Title: Oryza sativa Os07g0548900 protein (Os07g0548900) [B7F961]

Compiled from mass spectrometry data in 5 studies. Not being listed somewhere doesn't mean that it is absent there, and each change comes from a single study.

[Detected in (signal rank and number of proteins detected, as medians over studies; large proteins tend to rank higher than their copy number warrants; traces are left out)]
cultured cells  #1100 of 1900 (1 study)
seed  #2100 of 6000 (1 study)
leaf  #2700 of 7800 (3 studies, 2600 to 5100)
seedling  #2100 of 4200 (1 study)